**Zymomonas mobilis Phosphogluconate dehydratase (edd) [P21909]**

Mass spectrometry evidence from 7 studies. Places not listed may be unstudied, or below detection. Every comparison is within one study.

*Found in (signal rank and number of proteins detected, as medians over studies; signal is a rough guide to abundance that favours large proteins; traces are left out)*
- cultured cells [no. 10 of 1500 (7 studies, 9 to 15)]

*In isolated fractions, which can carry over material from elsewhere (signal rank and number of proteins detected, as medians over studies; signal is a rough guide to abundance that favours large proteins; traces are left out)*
- cultured cells, culture medium [no. 13 of 1200 (1 study)]

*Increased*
- 100% hydrolysate vs minimal medium — Zymomonas mobilis ZM4 cultures grown anaerobically — 1.9x (n=3)
- 0.15 M isobutanol vs untreated minimal medium — Zymomonas mobilis ZM4 cultures grown anaerobically — 1.5x (n=4)